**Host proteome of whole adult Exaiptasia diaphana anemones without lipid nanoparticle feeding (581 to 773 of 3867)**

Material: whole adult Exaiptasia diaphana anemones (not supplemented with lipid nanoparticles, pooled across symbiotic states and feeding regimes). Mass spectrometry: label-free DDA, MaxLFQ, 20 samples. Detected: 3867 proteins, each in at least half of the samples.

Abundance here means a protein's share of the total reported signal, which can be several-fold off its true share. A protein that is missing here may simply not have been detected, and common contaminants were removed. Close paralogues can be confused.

KXJ20838.1 (Uroporphyrinogen decarboxylase): 290 ppm; KXJ10841.1 (NADH dehydrogenase [ubiquinone] 1 beta subcomplex subunit 9): 290 ppm; KXJ20944.1 (hypothetical protein AC249_AIPGENE28935): 290 ppm; KXJ22075.1 (Tauropine dehydrogenase): 290 ppm; KXJ21259.1 (Poly(U)-specific endoribonuclease-B): 290 ppm; KXJ27803.1 (Transport and Golgi organization protein 2-like): 290 ppm, found in 19 of 20; KXJ16551.1 (Puromycin-sensitive aminopeptidase): 290 ppm; KXJ20855.1 (ATP synthase subunit delta, mitochondrial): 280 ppm; KXJ27128.1 (hypothetical protein AC249_AIPGENE13735): 280 ppm; KXJ17220.1 (hypothetical protein AC249_AIPGENE12314): 280 ppm.
KXJ25516.1 (MAGUK p55 subfamily member 6): 280 ppm; KXJ17108.1 (Myophilin): 280 ppm; KXJ25683.1 (V-type proton ATPase 116 kDa subunit a isoform 1): 280 ppm; KXJ09332.1 (Glutamyl aminopeptidase): 280 ppm; KXJ19133.1 (3-hydroxyanthranilate 3,4-dioxygenase): 280 ppm; KXJ17733.1 (N(G),N(G)-dimethylarginine dimethylaminohydrolase 1): 280 ppm; KXJ22858.1 (Thymosin beta-12): 280 ppm; KXJ26405.1 (hypothetical protein AC249_AIPGENE11580): 280 ppm; KXJ21240.1 (GTP-binding protein SAR1b): 280 ppm; KXJ28838.1 (Receptor expression-enhancing protein 5): 280 ppm.
KXJ21998.1 (Glutathionyl-hydroquinone reductase YqjG): 280 ppm; KXJ28181.1 (Stress-70 protein, mitochondrial): 280 ppm; KXJ07987.1 (Tropomodulin-1): 280 ppm; KXJ26438.1 (Annexin A11): 280 ppm; KXJ05771.1 (Protein turtle-like B, partial): 280 ppm, found in 19 of 20; KXJ27080.1 (Arsenite methyltransferase): 280 ppm; KXJ21524.1 (60S acidic ribosomal protein P2): 280 ppm; KXJ11114.1 (THAP domain-containing protein 4): 270 ppm; KXJ11237.1 (Kynurenine--oxoglutarate transaminase 3): 270 ppm; KXJ20488.1 (Aminopeptidase N): 270 ppm.
KXJ17660.1 (NADH dehydrogenase [ubiquinone] flavoprotein 2, mitochondrial): 270 ppm; KXJ11742.1 (hypothetical protein AC249_AIPGENE1535): 270 ppm; KXJ26381.1 (T-complex protein 1 subunit beta): 270 ppm; KXJ29597.1 (Ras-related protein Rab-14): 270 ppm; KXJ19594.1 (hypothetical protein AC249_AIPGENE11332, partial): 270 ppm; KXJ17561.1 (Thimet oligopeptidase): 270 ppm; KXJ07991.1 (Actin-related protein 2/3 complex subunit 1A): 270 ppm; KXJ22083.1 (Tauropine dehydrogenase): 270 ppm; KXJ26032.1 (ATP synthase F(0) complex subunit B1, mitochondrial): 270 ppm; KXJ23456.1 (Chitobiase): 270 ppm.
KXJ17896.1 (DBH-like monooxygenase protein 1-like): 270 ppm, found in 19 of 20; KXJ14210.1 (Equinatoxin-2): 270 ppm; KXJ20442.1 (Protein kinase C alpha type): 270 ppm; KXJ29268.1 (Polyadenylate-binding protein 1): 270 ppm; KXJ26641.1 (Serine/arginine-rich splicing factor 2): 270 ppm; KXJ09442.1 (Talin-1): 270 ppm; KXJ13358.1 (60S ribosomal protein L19): 260 ppm; KXJ09480.1 (hypothetical protein AC249_AIPGENE13275): 260 ppm; KXJ29586.1 (Neuroligin-4, X-linked): 260 ppm; KXJ26722.1 (Phenylalanine--tRNA ligase beta subunit): 260 ppm.
KXJ18588.1 (Disks large-like 1): 260 ppm; KXJ09218.1 (Propionyl-CoA carboxylase beta chain, mitochondrial): 260 ppm; KXJ15693.1 (Asparagine--tRNA ligase, cytoplasmic): 260 ppm; KXJ05314.1 (Nematocyte expressed protein 6): 260 ppm; KXJ25799.1 (Bone morphogenetic protein 4): 260 ppm; KXJ23248.1 (Arginine kinase): 260 ppm; KXJ23844.1 (Macrophage receptor MARCO): 260 ppm; KXJ08140.1 (Glucosamine-6-phosphate isomerase 2): 260 ppm; KXJ28732.1 (2,3-bisphosphoglycerate-independent phosphoglycerate mutase): 260 ppm; KXJ23985.1 (Ubiquitin-like modifier-activating enzyme 1): 260 ppm.
KXJ08443.1 (Catenin alpha-2): 260 ppm; KXJ17314.1 (Propionyl-CoA carboxylase alpha chain, mitochondrial): 260 ppm; KXJ18038.1 (Proactivator polypeptide): 260 ppm; KXJ10803.1 (hypothetical protein AC249_AIPGENE28724): 260 ppm; KXJ10562.1 (ADP-ribosylation factor-like protein 8A): 260 ppm; KXJ15739.1 (Succinyl-CoA ligase): 260 ppm; KXJ24685.1 (Transforming growth factor-beta-induced protein ig-h3): 260 ppm; KXJ20539.1 (Alcohol dehydrogenase class-3): 260 ppm; KXJ22654.1 (hypothetical protein AC249_AIPGENE26565): 250 ppm; KXJ15974.1 (Acetyl-coenzyme A synthetase): 250 ppm.
KXJ09492.1 (Dihydropteridine reductase): 250 ppm; KXJ10363.1 (40S ribosomal protein S16): 250 ppm; KXJ17975.1 (GDP-L-fucose synthase): 250 ppm; KXJ11930.1 (Surfeit locus protein 4-like): 250 ppm; KXJ10554.1 (Succinate-semialdehyde dehydrogenase, mitochondrial): 250 ppm; KXJ26940.1 (Protocadherin-like protein): 250 ppm; KXJ24309.1 (Trafficking protein particle complex subunit 8): 250 ppm; KXJ29989.1 (Glia maturation factor gamma): 250 ppm; KXJ13302.1 (Tryptophan--tRNA ligase, cytoplasmic): 250 ppm; KXJ16060.1 (Dihydropyrimidine dehydrogenase): 250 ppm.
KXJ20797.1 (Endoplasmic reticulum resident protein 44): 250 ppm; KXJ09066.1 (Transcription elongation factor B polypeptide 1): 250 ppm; KXJ09006.1 (hypothetical protein AC249_AIPGENE19533): 240 ppm; KXJ05672.1 (Alanine--tRNA ligase, cytoplasmic, partial): 240 ppm; KXJ11136.1 (Protein disulfide-isomerase A4): 240 ppm; KXJ27223.1 (Semaphorin-5B): 240 ppm; KXJ21847.1 (Ran-specific GTPase-activating protein): 240 ppm; KXJ29840.1 (Cell surface glycoprotein 1): 240 ppm; KXJ23127.1 (Collagen alpha-2(IV) chain): 240 ppm; KXJ08462.1 (60 kDa SS-A/Ro ribonucleoprotein): 240 ppm.
KXJ15253.1 (hypothetical protein AC249_AIPGENE14690): 240 ppm; KXJ28313.1 (Myotrophin): 240 ppm; KXJ27793.1 (Guanidinobutyrase): 240 ppm; KXJ17396.1 (Transformer-2 protein-like beta): 240 ppm; KXJ29424.1 (AP-2 complex subunit beta): 240 ppm; KXJ08627.1 (Disintegrin and metalloproteinase domain-containing protein 10): 240 ppm; KXJ11992.1 (hypothetical protein AC249_AIPGENE6010): 240 ppm; KXJ27826.1 (Serine/threonine-protein kinase Sgk3): 240 ppm; KXJ26332.1 (Prostaglandin F synthase): 240 ppm; KXJ29827.1 (Betaine--homocysteine S-methyltransferase 1): 240 ppm.
KXJ18805.1 (Transcriptional activator protein Pur-alpha): 240 ppm; KXJ18057.1 (Small nuclear ribonucleoprotein E): 240 ppm; KXJ19505.1 (60S ribosomal protein L31): 240 ppm; KXJ09143.1 (EF-hand domain-containing protein D2): 240 ppm; KXJ07900.1 (60S ribosomal protein L30): 240 ppm; KXJ17630.1 (Dynein alpha chain, flagellar outer arm): 240 ppm; KXJ23167.1 (Very long-chain specific acyl-CoA dehydrogenase, mitochondrial): 240 ppm; KXJ20538.1 (Ficolin-1): 230 ppm; KXJ28821.1 (Fibroblast growth factor receptor): 230 ppm; KXJ21278.1 (Vesicle-associated membrane protein 3): 230 ppm.
KXJ29940.1 (putative maleylacetoacetate isomerase 2): 230 ppm; KXJ25134.1 (Protein NPC2-like): 230 ppm, found in 10 of 20; KXJ26521.1 (Sushi, von Willebrand factor type A, EGF and pentraxin domain-containing protein 1): 230 ppm; KXJ13271.1 (Nematocyte expressed protein 6): 230 ppm, found in 19 of 20; KXJ22885.1 (hypothetical protein AC249_AIPGENE26245): 230 ppm; KXJ21942.1 (Phenylalanine--tRNA ligase alpha subunit): 230 ppm; KXJ29518.1 (Cytochrome c): 230 ppm; KXJ09441.1 (Talin-1): 230 ppm; KXJ12729.1 (CDGSH iron-sulfur domain-containing protein 1): 230 ppm; KXJ10844.1 (Sialate O-acetylesterase): 230 ppm.
KXJ14772.1 (T-complex protein 1 subunit zeta): 230 ppm; KXJ29410.1 (Protein FAM49B): 230 ppm; KXJ29165.1 (Coronin-1B): 230 ppm; KXJ16021.1 (Baculoviral IAP repeat-containing protein 2): 230 ppm; KXJ12440.1 (hypothetical protein AC249_AIPGENE874): 230 ppm; KXJ11290.1 (Small nuclear ribonucleoprotein Sm D3): 230 ppm; KXJ09409.1 (Serine--tRNA ligase, cytoplasmic): 230 ppm; KXJ13188.1 (Acidic mammalian chitinase): 230 ppm; KXJ26594.1 (Anoctamin-4): 220 ppm; KXJ25760.1 (Acetyl-coenzyme A synthetase 2-like, mitochondrial): 220 ppm.
KXJ30049.1 (Inactive tyrosine-protein kinase 7): 220 ppm; KXJ10983.1 (Myosin-2 essential light chain): 220 ppm; KXJ28326.1 (3-hydroxyisobutyrate dehydrogenase, mitochondrial): 220 ppm; KXJ25991.1 (Poly(rC)-binding protein 2): 220 ppm; KXJ24660.1 (Leukotoxin): 220 ppm; KXJ15663.1 (hypothetical protein AC249_AIPGENE11091): 220 ppm; KXJ11278.1 (Sarcoplasmic/endoplasmic reticulum calcium ATPase 3): 220 ppm; KXJ26873.1 (Vacuolar protein sorting-associated protein 35): 220 ppm; KXJ11161.1 (Dolichyl-diphosphooligosaccharide--protein glycosyltransferase subunit STT3A): 220 ppm; KXJ22298.1 (Proteasome subunit alpha type-3): 220 ppm.
KXJ18655.1 (Adenosine kinase 2): 220 ppm; KXJ30210.1 (Twinfilin-1): 220 ppm; KXJ13755.1 (Matrilysin): 220 ppm; KXJ26570.1 ([Protein ADP-ribosylarginine] hydrolase): 220 ppm; KXJ18312.1 (hypothetical protein AC249_AIPGENE18102): 220 ppm; KXJ13680.1 (Glutamate carboxypeptidase 2): 220 ppm; KXJ10682.1 (Hephaestin-like protein): 220 ppm; KXJ19654.1 (Chymotrypsin B): 220 ppm; KXJ19693.1 (Phosphatidylinositol transfer protein alpha isoform): 220 ppm; KXJ28196.1 (Arsenite methyltransferase): 220 ppm.
KXJ13690.1 (Glutamate carboxypeptidase 2): 220 ppm; KXJ18759.1 (Utrophin): 220 ppm; KXJ14463.1 (DBH-like monooxygenase protein 2-like): 220 ppm; KXJ12772.1 (Golgi-associated plant pathogenesis-related protein 1): 220 ppm, found in 17 of 20; KXJ21289.1 (Delta-1-pyrroline-5-carboxylate dehydrogenase, mitochondrial): 220 ppm; KXJ23174.1 (Transmembrane 9 superfamily member 2): 220 ppm; KXJ29043.1 (Peroxisomal multifunctional enzyme type 2): 220 ppm; KXJ22085.1 (Saccharopine dehydrogenase-like oxidoreductase): 220 ppm; KXJ24608.1 (Glucose-6-phosphate isomerase): 220 ppm; KXJ14301.1 (Zinc metalloproteinase nas-15): 220 ppm.
KXJ17373.1 (Integrin beta-6): 220 ppm; KXJ24705.1 (Dihydrolipoyllysine-residue succinyltransferase component of 2-oxoglutarate dehydrogenase complex, mitochondrial): 210 ppm; KXJ21222.1 (Tyrosine-protein kinase STK): 210 ppm; KXJ25863.1 (Glutamate dehydrogenase): 210 ppm; KXJ21244.1 (3-mercaptopyruvate sulfurtransferase): 210 ppm; KXJ06221.1 (Dihydrolipoyllysine-residue succinyltransferase component of 2-oxoglutarate dehydrogenase complex, mitochondrial): 210 ppm; KXJ17077.1 (Sorbitol dehydrogenase): 210 ppm; KXJ16463.1 (Nucleoplasmin-like protein ANO39): 210 ppm; KXJ14035.1 (SH3 domain-binding glutamic acid-rich-like protein 3): 210 ppm; KXJ23785.1 (Collagen alpha-1(III) chain): 210 ppm.
KXJ12241.1 (Translocon-associated protein subunit delta): 210 ppm; KXJ22363.1 (hypothetical protein AC249_AIPGENE23087): 210 ppm; KXJ10489.1 (Reticulocalbin-2): 210 ppm; KXJ14771.1 (cAMP-dependent protein kinase type II regulatory subunit): 210 ppm; KXJ14923.1 (Serine/threonine-protein phosphatase 2B catalytic subunit alpha isoform): 210 ppm; KXJ29623.1 (Argininosuccinate synthase): 210 ppm; KXJ26629.1 (MAM and LDL-receptor class A domain-containing protein 2, partial): 210 ppm; KXJ29028.1 (Glyoxalase domain-containing protein 4): 210 ppm; KXJ29095.1 (Transcription elongation factor B polypeptide 2): 210 ppm; KXJ23508.1 (N-acetyl-D-glucosamine kinase): 210 ppm.
KXJ28434.1 (Septin-8-A): 210 ppm; KXJ25676.1 (Obg-like ATPase 1): 210 ppm; KXJ15376.1 (Fucolectin): 210 ppm; KXJ28801.1 (Electron transfer flavoprotein subunit alpha, mitochondrial): 210 ppm; KXJ09673.1 (Spermatogenesis-associated protein 20): 210 ppm; KXJ10131.1 (Fibrillin-2): 210 ppm; KXJ24636.1 (hypothetical protein AC249_AIPGENE24770): 210 ppm, found in 18 of 20; KXJ17656.1 (Collagen triple helix repeat-containing protein 1): 210 ppm; KXJ27682.1 (Prolyl endopeptidase): 210 ppm; KXJ22797.1 (Lysine-specific demethylase 8): 210 ppm.
KXJ16668.1 (Thioredoxin): 200 ppm; KXJ20304.1 (Cdc42-interacting protein 4-like): 200 ppm; KXJ14414.1 (Fumarylacetoacetate hydrolase domain-containing protein 2): 200 ppm.